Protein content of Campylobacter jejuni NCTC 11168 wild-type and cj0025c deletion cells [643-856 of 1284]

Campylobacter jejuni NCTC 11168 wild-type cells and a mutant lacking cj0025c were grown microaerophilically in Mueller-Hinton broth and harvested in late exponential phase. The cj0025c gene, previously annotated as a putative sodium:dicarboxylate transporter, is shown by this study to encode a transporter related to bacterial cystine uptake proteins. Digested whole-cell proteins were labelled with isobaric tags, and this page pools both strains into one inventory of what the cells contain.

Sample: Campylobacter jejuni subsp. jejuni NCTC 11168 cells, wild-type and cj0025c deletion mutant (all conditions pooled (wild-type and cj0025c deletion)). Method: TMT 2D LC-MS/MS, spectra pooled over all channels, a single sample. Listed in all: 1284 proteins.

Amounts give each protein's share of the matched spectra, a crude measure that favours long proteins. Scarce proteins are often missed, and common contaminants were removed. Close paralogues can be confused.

• Cj1214c (Putative exporting protein) [Q0P942] — 0.039%
• leuC (3-isopropylmalate dehydratase large subunit) [Q9PLW1] — 0.039%
• hisF1 (Imidazole glycerol phosphate synthase subunit hisF1) [Q9PM72] — 0.039%
• oorD (OORD subunit of 2-oxoglutarate:acceptor oxidoreductase) [Q0PAY1] — 0.039%
• upp (Uracil phosphoribosyltransferase) [Q9PN13] — 0.039%
• flgI (Flagellar P-ring protein) [Q9PMJ8] — 0.039%
• hom (Homoserine dehydrogenase) [Q0PBY8] — 0.039%
• Cj1437c (Dihydroxyacetone phosphate transaminase Cj1437c) [Q0P8H7] — 0.039%
• argC (N-acetyl-gamma-glutamyl-phosphate reductase) [Q9PIS0] — 0.039%
• metN (Methionine import ATP-binding protein MetN) [Q0PAB6] — 0.039%
• dnaG (DNA primase) [Q9PM37] — 0.039%
• rpiB (Ribose 5-phosphate isomerase) [Q0P9X4] — 0.039%
• Cj1086c (Polymer-forming cytoskeletal protein) [Q0P9G8] — 0.039%
• pyrE (Orotate phosphoribosyltransferase) [Q9PIR1] — 0.039%
• Cj0631c (Putative ribonuclease) [Q0PAN7] — 0.039%
• dsbA (Putative uncharacterized protein dsbA) [Q0PA24] — 0.037%
• Cj1543 (Putative allophanate hydrolase subunit 2) [Q0P882] — 0.037%
• Cj1613c (Putative pyridoxamine 5'-phosphate oxidase) [Q0P815] — 0.037%
• Cj0594c (Putative DNA/RNA non-specific endonuclease) [Q0PAS3] — 0.037%
• Cj0256 (Putative sulfatase family protein) [Q0PBP9] — 0.037%
• Cj0151c (Putative periplasmic protein) [Q0PBY6] — 0.037%
• gmk (Guanylate kinase) [Q9PNB8] — 0.037%
• ciaD (Campylobacter invasion antigen D) [Q0PAA2] — 0.037%
• Cj1235 (Putative peptidase M23 family protein) [Q0P921] — 0.037%
• murG (UDP-N-acetylglucosamine--N-acetylmuramyl-(pentapeptide) pyrophosphoryl-undecaprenol N-acetylglucosamine transferase) [Q9PNQ2] — 0.037%
• dxr (1-deoxy-D-xylulose 5-phosphate reductoisomerase) [Q9PMV3] — 0.037%
• Cj0254 (Uncharacterized protein) [Q0PBQ1] — 0.037%
• pseG (UDP-2,4-diacetamido-2,4,6-trideoxy-beta-L-altropyranose hydrolase) [Q0P8U5] — 0.037%
• bioB (Biotin synthase) [Q0P7U6] — 0.037%
• Cj0692c (Putative membrane protein) [Q0PAI7] — 0.037%
• dnaA (Chromosomal replication initiator protein DnaA) [Q9PJB0] — 0.037%
• corA (Magnesium transport protein CorA) [Q9PPI1] — 0.037%
• Cj0926 (Putative membrane protein) [Q0P9X3] — 0.037%
• selB (Putative selenocysteine-specific elongation factor) [Q0P8N0] — 0.037%
• Cj1626c (Putative periplasmic protein) [Q0P802] — 0.037%
• Cj1602 (HTH HARE-type domain-containing protein) [Q0P826] — 0.037%
• ribA (GTP cyclohydrolase II) [Q0P9Q6] — 0.037%
• gatC (Glutamyl-tRNA(Gln) amidotransferase subunit C) [Q9PIA5] — 0.037%
• Cj0162c (Putative periplasmic protein) [Q0PBX5] — 0.037%
• Cj1674 (1,4-dihydroxy-6-naphtoate synthase) [Q0P7V5] — 0.037%
• pglH (GalNAc-alpha-(1->4)-GalNAc-alpha-(1->3)-diNAcBac-PP-undecaprenol alpha-1,4-N-acetyl-D-galactosaminyltransferase) [Q0P9C5] — 0.037%
• napG (Putative ferredoxin) [Q0PAA9] — 0.035%
• Cj1233 (Putative HAD-superfamily hydrolase) [Q0P923] — 0.035%
• truD (tRNA pseudouridine synthase D) [Q9PMK3] — 0.035%
• Cj0188c (Putative kinase) [Q0PBV1] — 0.035%
• thiD (Phosphomethylpyrimidine kinase) [Q0P9H2] — 0.035%
• Cj0140 (Restriction endonuclease) [Q0PBZ7] — 0.035%
• Cj1244 (Putative radical SAM domain protein) [Q0P912] — 0.035%
• ktrA (Putative K+ uptake protein) [Q0P8X3] — 0.035%
• Cj1161c (Putative cation-transporting ATPase) [Q0P995] — 0.035%
• Cj0610c (Putative periplasmic protein) [Q0PAQ7] — 0.035%
• pseI (Pseudaminic acid synthase) [Q0P8U0] — 0.035%
• gpsA (Glycerol-3-phosphate dehydrogenase [NAD(P)+]) [Q9PN99] — 0.035%
• Cj1491c (Putative two-component regulator) [Q0P8C6] — 0.035%
• sdhC (Putative succinate dehydrogenase subunit C) [Q0PB71] — 0.035%
• moeA (Putative molybdopterin biosynthesis protein) [Q0PA33] — 0.035%
• Cj1009c (Conserved hypothetical proetin Cj1009c) [Q0P9P3] — 0.035%
• folD (Bifunctional protein FolD) [Q0PA35] — 0.035%
• Cj1411c (Putative cytochrome P450) [Q0P8K3] — 0.035%
• Cj0054c (Putative lysine decarboxylase family protein) [Q0PC79] — 0.035%
• Cj0717 (Putative ArsC family protein) [Q0PAG2] — 0.035%
• hsdM (Putative type I restriction enzyme M protein) [Q0P872] — 0.034%
• apt (Adenine phosphoribosyltransferase) [Q9PP06] — 0.034%
• nuoB (NADH-quinone oxidoreductase subunit B) [Q0P850] — 0.034%
• rpsZ (Small ribosomal subunit protein uS14) [Q9PLY4] — 0.034%
• rfbC (Putative dTDP-4-dehydrorhamnose 3,5-epimerase) [Q0P8I4] — 0.034%
• Cj0505c (Putative aminotransferase (DegT family). Functional classification-Misc) [Q0PB10] — 0.034%
• Cj0190c (YifB family Mg chelatase-like AAA ATPase) [Q0PBU9] — 0.034%
• Cj0440c (Putative transcriptional regulator) [Q0PB70] — 0.034%
• cydA (Cytochrome bd oxidase subunit I) [Q0PC54] — 0.034%
• Cj1574c (NADH dehydrogenase) [Q0P854] — 0.034%
• flaD (Putative flagellin) [Q0PA11] — 0.034%
• gmhA2 (Phosphoheptose isomerase 2) [Q9PMN3] — 0.034%
• recG (ATP-dependent DNA helicase) [Q0PB49] — 0.034%
• Cj0653c (Putative aminopeptidase) [Q0PAL5] — 0.034%
• Cj1307 (Putative amino acid activating enzyme) [Q0P8V0] — 0.034%
• ruvB (Holliday junction branch migration complex subunit RuvB) [Q9PMT7] — 0.034%
• Cj1325 (Putative methyltransferase) [Q0P8T2] — 0.032%
• uppS (Isoprenyl transferase) [Q9PP99] — 0.032%
• Cj1000 (Putative transcriptional regulator (LysR family)) [Q0P9Q2] — 0.032%
• flaC (Secreted flagellin C) [P96747] — 0.032%
• leuB (3-isopropylmalate dehydrogenase) [Q9PLW0] — 0.032%
• Cj0561c (Putative periplasmic protein) [Q0PAV5] — 0.032%
• neuA1 (Two-domain bifunctional protein (Beta-1,4-N-acetylgalactosaminyltransferase/CMP-Neu5Ac synthase)) [Q0P9B1] — 0.032%
• mnmE (tRNA modification GTPase MnmE) [Q9PNX9] — 0.032%
• radA (DNA repair protein RadA) [Q9PN90] — 0.032%
• Cj1658 (Putative iron permease) [Q0P7X1] — 0.032%
• Cj1245c (Putative membrane protein) [Q0P911] — 0.032%
• Cj1532 (Putative periplasmic protein) [Q0P893] — 0.032%
• pabB (Para-aminobenzoate synthase component I) [Q0PA28] — 0.032%
• Cj0944c (Putative periplasmic protein) [Q0P9V5] — 0.032%
• exoA (Exodeoxyribonuclease) [Q0PBQ0] — 0.032%
• cysQ (CysQ protein homolog) [Q0P7U9] — 0.032%
• Cj1309c (Uncharacterized protein) [Q0P8U8] — 0.032%
• Cj0168c (Putative periplasmic protein) [Q0PBX0] — 0.03%
• trpA (Tryptophan synthase alpha chain) [Q9PIF1] — 0.03%
• Cj0777 (Putative ATP-dependent DNA helicase) [Q0PAB3] — 0.03%
• Cj0427 (Uncharacterized protein) [Q0PB83] — 0.03%
• Cj1680c (Putative periplasmic protein) [Q0P7V0] — 0.03%
• pglA (N,N'-diacetylbacillosaminyl-diphospho-undecaprenol alpha-1,3-N-acetylgalactosaminyltransferase) [Q0P9C9] — 0.03%
• Cj1465 (Flagellar protein FlgN) [Q0P8F0] — 0.03%
• mreC (Homolog of E. coli rod shape-determining protein) [Q0PBM8] — 0.03%
• Cj0454c (Putative membrane protein) [Q0PB59] — 0.03%
• Cj0294 (Putative MoeB/ThiF family protein) [Q0PBL5] — 0.03%
• pyrC (Dihydroorotase) [Q0PBP6] — 0.03%
• Cj1135 (Putative two-domain glucosyltransferase) [Q0P9B9] — 0.03%
• pcm (Protein-L-isoaspartate O-methyltransferase) [Q0PBS6] — 0.03%
• modA (Putative molybdate-binding lipoprotein) [Q0PBK6] — 0.03%
• fliE (Flagellar hook-basal body complex protein FliE) [Q9PHY8] — 0.03%
• exbD3 (Putative exbD/tolR family transport protein) [Q0PC27] — 0.03%
• dfp (Phosphopantothenoylcysteine decarboxylase) [Q0PA68] — 0.03%
• Cj0261c (Putative SAM-dependent methyltransferase) [Q0PBP4] — 0.03%
• kgtP (Alpha-ketoglutarate permease) [Q0P809] — 0.03%
• Cj0248 (HDOD domain-containing protein) [Q0PBQ7] — 0.03%
• Cj0573 (Putative GatB/Yqey family protein) [Q0PAU4] — 0.03%
• nadE (NH(3)-dependent NAD(+) synthetase) [Q9PPB0] — 0.03%
• Cj0915 (Putative hydrolase) [Q0P9Y4] — 0.03%
• waaC (Heptosyltransferase I) [Q0P9C1] — 0.03%
• Cj0123c (tRNA-dihydrouridine synthase) [Q0PC14] — 0.03%
• Cj0898 (Putative histidine triad (HIT) family protein) [Q0PA00] — 0.03%
• map (Methionine aminopeptidase) [Q0P7X7] — 0.03%
• pth (Peptidyl-tRNA hydrolase) [Q9PII7] — 0.03%
• cobB (NAD-dependent protein deacylase) [Q9JN05] — 0.029%
• Cj0184c (Putative serine/threonine protein phosphatase) [Q0PBV5] — 0.029%
• Cj1020c (Putative cytochrome C) [Q0P9N2] — 0.029%
• Cj1056c (Putative carbon-nitrogen hydrolase family protein) [Q0P9J6] — 0.029%
• kpsS (Capsule polysaccharide modification protein) [Q0P8K1] — 0.029%
• Cj0541 (Polyprenyl synthetase) [Q0PAX5] — 0.029%
• rpmJ (Large ribosomal subunit protein bL36) [Q9PM84] — 0.029%
• panC (Pantothenate synthetase) [Q9PIK2] — 0.029%
• Cj1074c (Putative lipoprotein) [Q0P9I0] — 0.029%
• rlmN (Dual-specificity RNA methyltransferase RlmN) [Q0P7R8] — 0.029%
• legG (GDP/UDP-N,N'-diacetylbacillosamine 2-epimerase (hydrolyzing)) [Q0P8T0] — 0.029%
• glnH (Putative glutamine binding periplasmic protein) [Q0PA73] — 0.029%
• Cj1492c (Putative two-component sensor) [Q0P8C5] — 0.029%
• tatB (Sec-independent protein translocase protein TatB) [Q9PHT7] — 0.029%
• rpmH (Large ribosomal subunit protein bL34) [Q9PNX4] — 0.029%
• lpxC (UDP-3-O-acyl-N-acetylglucosamine deacetylase) [Q9PIZ5] — 0.029%
• Cj0947c (Putative carbon-nitrogen hydrolase) [Q0P9V2] — 0.027%
• Cj0327 (Putative endoribonuclease L-PSP family protein) [Q0PBI2] — 0.027%
• psd (Phosphatidylserine decarboxylase proenzyme) [Q9PP76] — 0.027%
• Cj1373 (Putative ntegral membrane protein) [Q0P8N6] — 0.027%
• ung (Uracil-DNA glycosylase) [Q9PJ40] — 0.027%
• petB (Cytochrome b) [Q0P971] — 0.027%
• fur (Ferric uptake regulation protein) [P0C631] — 0.027%
• Cj1178c (Highly acidic protein) [Q0P978] — 0.027%
• Cj0949c (Putative peptidyl-arginine deiminase family protein) [Q0P9V0] — 0.027%
• Cj1356c (Putative integral membrane protein) [Q0P8Q3] — 0.027%
• Cj0364 (Chain-length determining protein) [Q0PBE6] — 0.027%
• Cj0313 (Putative integral membrane protein) [Q0PBJ6] — 0.027%
• folP (Dihydropteroate synthase) [Q0PAT2] — 0.027%
• Cj0377 (Putative AAA family ATPase) [Q0PBD3] — 0.027%
• Cj0881c (Uncharacterized protein) [Q0PA16] — 0.027%
• purE (N5-carboxyaminoimidazole ribonucleotide mutase) [Q0PAH7] — 0.027%
• secF (Protein translocase subunit SecF) [Q0P9G2] — 0.027%
• legF (CMP-N,N'-diacetyllegionaminic acid synthase) [Q0P8S7] — 0.027%
• cstA (Peptide transporter CstA) [Q0P9Y2] — 0.027%
• hemN (Putative oxygen-independent coproporphyrinogen III oxidase) [Q0PBE7] — 0.027%
• ispE (4-diphosphocytidyl-2-C-methyl-D-erythritol kinase) [Q9PNJ0] — 0.027%
• Cj0033 (Putative integral membrane protein) [Q0PC93] — 0.027%
• frdC (Fumarate reductase cytochrome B subunit) [Q0PBA2] — 0.027%
• surE (5'-nucleotidase SurE) [Q9PIK6] — 0.027%
• fliA (RNA polymerase sigma factor) [Q0PC72] — 0.027%
• murB (UDP-N-acetylenolpyruvoylglucosamine reductase) [Q9PM01] — 0.025%
• Cj1460 (Uncharacterized protein) [Q0P8F5] — 0.025%
• fliW (Flagellar assembly factor FliW) [Q0P9H9] — 0.025%
• hypC (Hydrogenase isoenzymes formation protein) [Q0PAP3] — 0.025%
• maf7 (DUF2920 family protein) [Q0P8R7] — 0.025%
• pstB (Phosphate import ATP-binding protein PstB) [Q9PHQ1] — 0.025%
• rimP (Ribosome maturation factor RimP) [Q9PIY9] — 0.025%
• Cj1515c (Putative decarboxylase) [Q0P8A4] — 0.025%
• Cj0633 (Putative periplasmic protein) [Q0PAN5] — 0.025%
• napL (Putative periplasmic protein) [Q0PAA6] — 0.025%
• neuC1 (Putative UDP-N-acetylglucosamine 2-epimerase) [Q0P9B2] — 0.025%
• tsaD (tRNA N6-adenosine threonylcarbamoyltransferase) [Q0P8R5] — 0.025%
• Cj1434c (Putative sugar transferase) [Q0P8I0] — 0.025%
• cdtA (Cytolethal distending toxin subunit A) [Q0PC56] — 0.025%
• rloH (Putative ATP/GTP-binding protein) [Q0P875] — 0.025%
• Cj0708 (Pseudouridine synthase) [Q0PAH1] — 0.025%
• rimO (Ribosomal protein uS12 methylthiotransferase RimO) [Q0P8G1] — 0.025%
• Cj1442c (Putative sugar transferase) [Q0P8H2] — 0.025%
• murD (UDP-N-acetylmuramoylalanine--D-glutamate ligase) [Q9PI73] — 0.025%
• Cj0142c (Putative ABC transporter ATP-binding protein) [Q0PBZ5] — 0.025%
• purN (Phosphoribosylglycinamide formyltransferase) [Q0PBV2] — 0.025%
• Cj0397c (Tetratricopeptide repeat protein) [Q0PBB3] — 0.025%
• Cj0449c (DUF465 domain-containing protein) [Q0PB64] — 0.025%
• murF (UDP-N-acetylmuramoyl-tripeptide D-alanyl-D-alanine ligase) [Q0PA95] — 0.025%
• Cj0951c (Putative MCP-domain signal transduction protein) [Q0P9U8] — 0.025%
• cysE (Serine acetyltransferase) [Q0PAC7] — 0.025%
• fliY (Putative flagellar motor switch protein) [Q0PC74] — 0.025%
• era (GTPase Era) [Q9PHL1] — 0.025%
• Cj0100 (ParA family protein) [Q0PC37] — 0.025%
• Cj1709c (Pseudouridine synthase) [Q0P7S2] — 0.025%
• Cj1112c (Putative SelR domain containing protein) [Q0P9E2] — 0.024%
• Cj0787 (Uncharacterized protein) [Q0PAA3] — 0.024%
• alr (Alanine racemase) [Q9PP26] — 0.024%
• Cj1374c (dITP/XTP pyrophosphatase) [Q9PMS6] — 0.024%
• Cj0189c (HTH OST-type domain-containing protein) [Q0PBV0] — 0.024%
• xerH (Tyrosine recombinase XerH) [Q0PA27] — 0.024%
• nadK (NAD kinase) [Q9PHM6] — 0.024%
• Cj1090c (Putative lipoprotein) [Q0P9G4] — 0.024%
• Cj0605 (Putative amidohydrolase) [Q0PAR2] — 0.024%
• Cj0592c (Putative periplasmic protein) [Q0PAS5] — 0.024%
• moaA (GTP 3',8-cyclase) [Q9PIW6] — 0.024%
• Cj0419 (Putative histidine triad (HIT) family protein) [Q0PB91] — 0.024%
• Cj0008 (GmrSD restriction endonucleases N-terminal domain-containing protein) [Q0PCB7] — 0.024%
• hisF2 (Putative imidazole glycerol phosphate synthase subunit hisF2) [Q0P8U3] — 0.024%
• nth (Endonuclease III) [Q0PAS2] — 0.024%
• Cj1169c (Putative periplasmic protein) [Q0P987] — 0.024%
• pseD (PseD protein) [Q0P8S5] — 0.022%
• Cj1300 (Putative SAM domain containing methyltransferase) [Q0P8V7] — 0.022%
• maf3 (6-hydroxymethylpterin diphosphokinase MptE-like domain-containing protein) [Q0P8S4] — 0.022%
• Cj1415c (Cytidine diphosphoramidate kinase) [Q0P8J9] — 0.022%
• Cj1555c (NAD(P)-binding domain-containing protein) [Q0P871] — 0.022%